**Bifunctional inhibitor/lipid-transfer protein/seed storage 2S albumin superfamily protein (MXA21.18), Arabidopsis thaliana**

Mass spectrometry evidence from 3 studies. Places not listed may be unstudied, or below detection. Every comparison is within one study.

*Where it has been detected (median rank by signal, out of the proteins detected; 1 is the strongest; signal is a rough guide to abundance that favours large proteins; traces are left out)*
seed  no. 410 of 4600 (2 studies, 410 to 420)

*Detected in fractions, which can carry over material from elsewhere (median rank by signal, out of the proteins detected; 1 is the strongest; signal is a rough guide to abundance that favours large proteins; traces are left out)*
seed, polysomes  no. 200 of 5300 (1 study)
seed, monosomes  no. 790 of 6300 (1 study)

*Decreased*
48 h vs 26 h after imbibition, in seeds of Arabidopsis thaliana Col-0: 5-fold (n=3)
72 h vs 48 h after imbibition, in seeds of Arabidopsis thaliana Col-0: 5.6-fold (n=3)
imbibed (48 h) vs after-ripened seeds, monosomal fraction, in seeds of Arabidopsis thaliana accession Cvi-0: 11-fold (n=3)